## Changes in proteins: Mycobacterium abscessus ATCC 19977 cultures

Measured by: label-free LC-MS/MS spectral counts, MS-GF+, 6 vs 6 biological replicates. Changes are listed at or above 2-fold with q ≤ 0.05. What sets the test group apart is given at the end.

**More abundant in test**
MAB_3902c (Adenylate kinase): 62x; MAB_2489 (UspA domain-containing protein): 44x; MAB_3354 (Probable acyl-[acyl-carrier protein] desaturase DesA1): 32x; MAB_3937 (Uncharacterized protein): 23x; MAB_3903 (NAD(P)H nitroreductase acg): 12x; MAB_1030 (Uncharacterized protein): 11x; MAB_4425 (Uncharacterized protein): 9.9x; MAB_3891c (Probable transcriptional regulator, LuxR family): 9.5x; MAB_3583c (Sigma 54 modulation/S30EA ribosomal protein C-terminal domain-containing protein): 9.1x; MAB_3494c (Cupin): 8.7x; eutC (Ethanolamine ammonia-lyase small subunit): 8.4x; MAB_2042c (Thiolase-like protein type 1 additional C-terminal domain-containing protein): 8x; MAB_2140 (NADH-quinone oxidoreductase): 7.5x; MAB_0768 (AB hydrolase-1 domain-containing protein): 7x; MAB_1330 (L-glutamate gamma-semialdehyde dehydrogenase): 6.8x; MAB_1439c (Secreted protein): 6.3x; MAB_3028 (RNA polymerase sigma factor): 6.1x; MAB_0463c (Probable oxidase (Copper-binding protein)): 6.1x; MAB_1826 (DUF2971 domain-containing protein): 5.6x; MAB_2622c (Branched-chain amino acid ABC transporter (LivF)): 5.5x; MAB_0879 (HTH-type transcriptional regulator MarR): 5.5x; MAB_0449 (Probable copper-transporting ATPase): 5.3x; MAB_2045 (Hydrolase (Alpha/beta fold)): 5.2x; MAB_3857c (Probable enoyl-coa hydratase/isomerase): 5.1x; MAB_3754c (ESAT-6-like protein): 5.1x; MAB_p03 (Antitoxin): 5.1x.
MAB_0930 (Ferredoxin/ferredoxin--NADP reductase): 5x; MAB_2922c (Carbon-nitrogen hydrolase family protein/ nitrilase/cyanide hydratase): 5x; MAB_0317 (Polyketide cyclase / dehydrase and lipid transport): 5x; MAB_1965c (Pyridoxamine 5'-phosphate oxidase putative domain-containing protein): 4.9x; MAB_2020c (Possible bifunctional enzyme HhdD isomerase + cyclase/dehydrase): 4.9x; MAB_0680c (Amidohydrolase 3 domain-containing protein): 4.8x; glgC (Glucose-1-phosphate adenylyltransferase): 4.6x; MAB_1671 (Cytidine deaminase): 4.5x; thiL (Thiamine-monophosphate kinase): 4.5x; MAB_2157 (Probable acyl-[acyl-carrier protein] desaturase): 4.4x; MAB_0868c (Methyltransferase domain-containing protein): 4.3x; MAB_2518 (CsbD family protein): 4.3x; MAB_4393 (Carboxyltransferase domain-containing protein): 4.3x; MAB_1851 (Probable acyl-CoA dehydrogenase FadE): 4.2x; MAB_1199 (threonine ammonia-lyase): 4.1x; MAB_2210c (Membrane protein, MmpL family): 4.1x; MAB_2041c (Probable zinc-containing alcohol dehydrogenase): 4.1x; MAB_4737 (Citrate lyase/aldolase): 4.1x; MAB_4418 (Succinate-semialdehyde dehydrogenase): 3.9x; MAB_3216c (Transcriptional regulator, TetR family): 3.9x; MAB_0952 (3-oxoacyl-[acyl-carrier-protein] reductase): 3.9x; MAB_0968c (Luciferase-like domain-containing protein): 3.9x; MAB_3825 (Cytochrome P450): 3.6x; MAB_0867c (Transferase): 3.4x; poxB (Pyruvate dehydrogenase [ubiquinone]): 3.4x; MAB_4805 (Metallo-beta-lactamase domain-containing protein): 3.4x.
MAB_1040 (ADP/GDP-polyphosphate phosphotransferase): 3.2x; MAB_4004c (Helix-turn-helix domain-containing protein): 3.2x; gpsA (Glycerol-3-phosphate dehydrogenase): 3.2x; MAB_1922 (Haemophore haem-binding domain-containing protein): 3.1x; pfkA (ATP-dependent 6-phosphofructokinase): 3.1x; add (Adenosine deaminase): 3.1x; MAB_1632c (Transmembrane protein): 3.1x; MAB_3845c (SHOCT domain-containing protein): 3.1x; MAB_4224 (Serine/threonine-protein kinase PknG): 3.1x; MAB_4395 (Aminoglycoside 2'-N-acetyltransferase): 3x; MAB_3014 (FAD-dependent pyridine nucleotide-disulphide oxidoreductase, similar to mercuric reductases protein): 3x; MAB_4205 (UspA domain-containing protein): 3x; nuoD (NADH-quinone oxidoreductase subunit D): 3x; MAB_4419 (Tartrate dehydrogenase): 2.9x; MAB_4936 (Secreted protein): 2.9x; MAB_2929c (Uricase): 2.9x; MAB_1925 (Haemophore haem-binding domain-containing protein): 2.9x; MAB_1657c (Zinc transporter permease): 2.9x; menC (o-succinylbenzoate synthase): 2.9x; upp (Uracil phosphoribosyltransferase): 2.8x; MAB_3890c (Probable histidine kinase response regulator): 2.8x; MAB_2835 (Deazaflavin-dependent nitroreductase family protein): 2.8x; MAB_2757 (Probable quinone reductase Qor): 2.8x; MAB_3498c (UPF0182 protein MAB_3498c): 2.8x; MAB_0699c (Probable 29 kDa antigen CFP29 (Bacteriocin CFP29)): 2.8x; tpx (Thiol peroxidase): 2.7x.
MAB_3467c (18 kDa antigen (HSP 16.7)): 2.7x; MAB_3744 (Alpha/beta hydrolase): 2.7x; MAB_4207 (4-aminobutyrate aminotransferase (GabT)): 2.7x; MAB_3649 (aldehyde dehydrogenase (NAD(+))): 2.7x; MAB_1678c (Ferric uptake regulator FurB): 2.6x; MAB_1307c (Putative pterin-4-alpha-carbinolamine dehydratase): 2.6x; MAB_4394 (Carboxyltransferase domain-containing protein): 2.5x; MAB_0438c (DUF5343 domain-containing protein): 2.5x; MAB_1099c (DGQHR domain-containing protein): 2.5x; MAB_3843 (UspA domain-containing protein): 2.5x; MAB_2762 (OxpP cycle protein OpcA): 2.5x; MAB_2306c (Oxidoreductase): 2.5x; MAB_2457c (TetR family transcriptional regulator): 2.4x; MAB_0578c (Trehalose phosphatase): 2.4x; MAB_1162c (Efem/EfeO family lipoprotein): 2.4x; MAB_0750 (Oxidoreductase): 2.3x; MAB_1932c (Probable chaperone protein HchA (Hsp31)): 2.3x; MAB_3470c (acetolactate synthase): 2.3x; MAB_3093c (Transmembrane protein): 2.3x; MAB_1984 (Probable 1-acylglycerol-3-phosphate O-acyltransferase): 2.3x; MAB_3601c (mannose-6-phosphate isomerase): 2.3x; MAB_4589c (Phosphotransferase): 2.3x; MAB_2363 (Channel-forming protein): 2.2x; MAB_0416c (Crp/Fnr-family transriptional regulator): 2.2x; MAB_4231 (Beta-lactamase-like protein): 2.2x; MAB_3740c (Glutamate decarboxylase): 2.2x.
MAB_2431c (Possible luciferase-like oxidoreductase): 2.2x; rsmH (Ribosomal RNA small subunit methyltransferase H): 2.2x; MAB_0744 (Probable transcriptional regulatory protein): 2.1x; rpsF (Small ribosomal subunit protein bS6): 2.1x; lexA (LexA repressor): 2.1x; MAB_1159 (Iron permease FTR1): 2.1x; MAB_0761c (3-hydroxyacyl-CoA dehydrogenase): 2.1x; MAB_2662 (Probable peroxidoxin BcpB): 2.1x; MAB_0640c (Molybdopterin molybdenumtransferase): 2.1x; MAB_2718c (Band 7 domain-containing protein): 2.1x; pafA (Pup--protein ligase): 2.1x; thiE (Thiamine-phosphate synthase): 2.1x; MAB_3650 (TetR-family transcriptional regulator): 2.1x; MAB_0218c (Type 2A encapsulin shell protein SrpI-like domain-containing protein): 2x; MAB_0931c (Glyoxalase/bleomycin resistance protein): 2x; MAB_4605c (Aldehyde dehydrogenase): 2x; MAB_2192 (Probable dipeptidase PepE): 2x; MAB_0217c (cysteine desulfurase): 2x.

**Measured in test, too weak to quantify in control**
MAB_3904 (UspA domain-containing protein): 6/6 replicates; MAB_4916c (Dihydrolipoamide acetyltransferase component of pyruvate dehydrogenase complex): 6/6 replicates; MAB_3910 (Serine peptidase): 6/6 replicates; MAB_2527 (Protein PS1): 6/6 replicates.

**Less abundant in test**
MAB_4617 (Methylcitrate dehydratase family (MmgE/PrpD)): 55x; MAB_1492 (Cytosolic protein): 21x; MAB_3983c (Lipoprotein): 18x; MAB_3381c (Methyltransferase type 11 domain-containing protein): 11x; MAB_4924 (Proline-rich 28 kDa antigen): 11x; MAB_1491 (DUF4194 domain-containing protein): 10x; nadA (Quinolinate synthase): 9.5x; MAB_0782 (Bacteriophage protein): 9.3x; MAB_2740c (Probable oxidoreductase): 8.4x; MAB_3074c (Probable cell division protein FtsK): 8x; MAB_3719c (Cholesterol oxidase ChoD): 8x; MAB_4099c (Probable non-ribosomal peptide synthetase): 7.6x; MAB_0254c (Phosphoglycerate mutase): 7.4x; MAB_2673c (L-aspartate oxidase): 7.2x; MAB_1896c (Uncharacterized protein): 6.9x; MAB_4693 (Probable cytochrome P450): 6.8x; MAB_3225 (Lipoprotein LppW): 6.6x; MAB_3008 (Probable polyphosphate glucokinase PpgK): 6.3x; MAB_1096 (Rad50/SbcC-type AAA domain-containing protein): 6.2x; MAB_2125c (Nitroreductase domain-containing protein): 6.1x; MAB_4895c (Replicative DNA helicase): 6.1x; MAB_4408c (Alkylhydroperoxidase C): 5.9x; MAB_3681 (Probable penicillin-binding protein DacB1): 5.8x; MAB_4098c (Probable peptide synthetase NRP): 5.5x; nucS (Endonuclease NucS): 5.5x; MAB_1549c (RNA binding protein, contains S1 domain): 5.4x.
car (Carboxylic acid reductase): 5.4x; recA (Protein RecA): 5.3x; MAB_0171 (UDP-galactofuranosyl transferase GlfT2): 5.3x; MAB_2744c (MIP18 family-like domain-containing protein): 5.1x; MAB_0088c (Oxidoreductase): 4.9x; MAB_1319 (FO synthase): 4.8x; MAB_1668 (PhoH-like protein): 4.7x; MAB_2942 (AB hydrolase-1 domain-containing protein): 4.6x; MAB_4324c (Acetyltransferase, GNAT): 4.3x; MAB_1421 (AAA domain-containing protein): 4.3x; MAB_3382c (Probable enoyl-CoA hydratase/isomerase): 4.3x; MAB_2798c (Uncharacterized protein): 4.2x; MAB_3664 (NlpC/P60 domain-containing protein): 4.2x; MAB_3413c (Ribonucleoside-diphosphate reductase): 4.1x; sepF (Cell division protein SepF): 4.1x; MAB_4691c (Probable non-ribosomal peptide synthetase PstA): 4x; MAB_3390 (Probable FeIII-dicitrate-binding periplasmic lipoprotein): 3.9x; MAB_4008c (Deazaflavin-dependent nitroreductase): 3.9x; MAB_2965c (Amidohydrolase 3 domain-containing protein): 3.9x; cysH (Adenosine 5'-phosphosulfate reductase): 3.8x; MAB_1709c (Uncharacterized protein): 3.8x; MAB_2696c (DNA-directed DNA polymerase): 3.8x; MAB_2201 (Probable cobalamin biosynthesis protein CobN): 3.7x; MAB_3365 (1,4-alpha-glucan-branching protein): 3.6x; MAB_1053c (Chorismate mutase domain-containing protein): 3.5x; MAB_0091 (Ferredoxin-dependent glutamate synthase): 3.5x.
MAB_0484 (Hydrolase/esterase/lipase): 3.4x; ung (Uracil-DNA glycosylase): 3.4x; recF (DNA replication and repair protein RecF): 3.3x; MAB_3189c (UvrD-like helicase ATP-binding domain-containing protein): 3.3x; MAB_1478 (MPN domain-containing protein): 3.3x; whiB (Transcriptional regulator WhiB): 3.3x; ureG (Urease accessory protein UreG): 3.3x; bioB (Biotin synthase): 3.3x; MAB_1641 (Oxidoreductase): 3.2x; uvrB (UvrABC system protein B): 3.2x; MAB_3614 (LytR family transcriptional regulator): 3.2x; MAB_0932c (Citrate synthase CitA): 3.2x; MAB_2362 (SteA-like C-terminal domain-containing protein): 3.2x; MAB_0152 (Ankyrin-like protein): 3.2x; MAB_4467 (YbaB/EbfC family DNA-binding protein): 3.2x; MAB_0938c (Probable conserved polyketide synthase associated protein PapA3): 3.1x; MAB_1342 (Probable fatty-acid-CoA ligase FadD): 3.1x; MAB_0752c (Transcriptional regulator): 3.1x; MAB_2395 (Probable acyl-CoA dehydrogenase FadE): 3.1x; MAB_4104 (Glycosyltransferase GtfB): 3.1x; MAB_0025 (Peptidyl-prolyl cis-trans isomerase): 3.1x; MAB_4340c (Probable fatty-acid-CoA synthetase FadD): 3x; MAB_4907 (Myo-inositol-1-phosphate synthase): 3x; mshC (L-cysteine:1D-myo-inositol 2-amino-2-deoxy-alpha-D-glucopyranoside ligase): 3x; MAB_1298c (FHA domain-containing protein): 3x; MAB_3040c (Probable acyl-CoA dehydrogenase): 2.9x.
hisC (Histidinol-phosphate aminotransferase): 2.9x; MAB_3777 (Band 7 protein): 2.9x; MAB_3765 (cutinase): 2.9x; MAB_3934c (Possible hydrolase, alpha/beta fold): 2.8x; MAB_1095 (Phosphoadenosine phosphosulphate reductase domain-containing protein): 2.8x; MAB_4536 (Probable zinc metalloprotease): 2.7x; MAB_4898c (Single-stranded DNA-binding protein): 2.7x; MAB_2026 (Peptidyl-arginine deiminase): 2.7x; MAB_0978 (Ribonucleases G and E): 2.7x; MAB_1089 (Transmembrane protein): 2.7x; MAB_2973c (Methyltransferase): 2.7x; MAB_0939 (Probable polyketide synthase): 2.6x; MAB_3991c (Possible Uroporphyrin-III C-methyltransferase): 2.6x; MAB_3129c (Bifunctional oligoribonuclease and PAP phosphatase nrnA): 2.6x; nusB (Transcription antitermination protein NusB): 2.6x; MAB_4858 (Penicillinase repressor): 2.6x; MAB_0935c (Fatty-acid--CoA ligase FadD): 2.6x; MAB_2749c (FeS assembly protein SufB): 2.6x; MAB_2736c (Probable macrolide ABC transporter, ATP-binding protein): 2.6x; MAB_3364 (Methyltransferase type 11 domain-containing protein): 2.5x; smc (Chromosome partition protein Smc): 2.5x; MAB_2443 (CinA-like protein): 2.5x; metXA (Homoserine O-acetyltransferase): 2.5x; MAB_2746c (Cysteine desulfurase): 2.5x; MAB_2357 (HAD-superfamily hydrolase): 2.5x; MAB_4595c (Mce family protein): 2.5x.
MAB_0485 (Oxidoreductase): 2.4x; MAB_1879c (Malonyl CoA-ACP transacylase FabD): 2.4x; pth (Peptidyl-tRNA hydrolase): 2.4x; MAB_0092 (Probable NADH-dependent glutamate synthase (Small subunit) GltD): 2.4x; MAB_0572 (Uncharacterized tRNA/rRNA methyltransferase MAB_0572): 2.4x; MAB_4113 (Glucose-1-phosphate thymidylyltransferase): 2.4x; fni (Isopentenyl-diphosphate delta-isomerase): 2.4x; MAB_2679 (PE-PGRS family protein): 2.4x; MAB_4095c (isocitrate lyase): 2.4x; MAB_0877c (SRPBCC family protein): 2.4x; pyrH (Uridylate kinase): 2.4x; purE (N5-carboxyaminoimidazole ribonucleotide mutase): 2.4x; clpX (ATP-dependent Clp protease ATP-binding subunit ClpX): 2.3x; MAB_4585c (Putative S-adenosyl-L-methionine-dependent methyltransferase MAB_4585c): 2.3x; MAB_3789c (Possible protease IV SppA (Endopeptidase IV)): 2.3x; polA (DNA polymerase I): 2.3x; MAB_2548c (Methyltransferase domain-containing protein): 2.3x; MAB_1586c (Uncharacterized protein): 2.3x; tig (Trigger factor): 2.3x; MAB_2389 (Possible fumarate reductase/succinate dehydrogenase): 2.3x; MAB_4088c (Possible mycolic acid synthase UmaA1): 2.2x; MAB_4547 (Probable aldehyde dehydrogenase): 2.2x; MAB_3270c (Probable lipase/esterase LipN): 2.2x; MAB_3234 (Probable D-alanyl-D-alanine carboxypeptidase DacB): 2.2x; MAB_1659c (sulfate adenylyltransferase): 2.2x; MAB_1840c (Beta-glucanase): 2.1x.
MAB_3489c (Acyl-CoA synthetase FadD): 2.1x; MAB_4245c (biotin carboxylase): 2.1x; MAB_1026c (MPT63-like domain-containing protein): 2.1x; MAB_4108c (Methyltransferase MtfB): 2.1x; MAB_2747c (Probable conserved ABC transporter, ATP-binding protein): 2.1x; dut (Deoxyuridine 5'-triphosphate nucleotidohydrolase): 2.1x; MAB_4213c (Probable lipoprotein aminopeptidase LpqL): 2.1x; MAB_3405 (Short chain dehydrogenase/reductase): 2.1x; rplV (Large ribosomal subunit protein uL22): 2x.

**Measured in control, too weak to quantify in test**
MAB_0852 (Possible conserved polyketide synthase associated protein PapA2): 6/6 replicates; MAB_4135c (ADP/GDP-polyphosphate phosphotransferase): 6/6 replicates; MAB_0420 (Nudix hydrolase domain-containing protein): 6/6 replicates.

What differed: carbon starvation (72 h) vs replicating culture. Mycobacterium abscessus can enter a drug-tolerant, non-replicating state during infection. Here the reference strain ATCC 19977 was held for 72 h in Middlebrook 7H9 broth supplemented only with the detergent tyloxapol, so that carbon sources are absent but inorganic nutrients remain; this halts growth without killing the cells. These cultures were compared with bacteria growing in nutrient-complete 7H9. DosR is a two-component response regulator best known for driving the mycobacterial response to hypoxia.

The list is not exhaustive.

Among the strongest increases are DosR-controlled proteins such as adenylate kinase MAB_3902c, UspA-domain stress proteins, the desaturase DesA1 and the nitroreductase Acg. DosR itself (MAB_3891c, annotated as a LuxR-family regulator) also rises, as does a sigma-54 modulation (ribosome hibernation) domain protein. Proteins tied to DNA replication and division, including the replicative helicase, RecA and FtsK, fall, as do peptide synthetases of glycopeptidolipid synthesis, consistent with growth arrest and envelope remodelling. Proteins found in only one condition are listed without a fold value.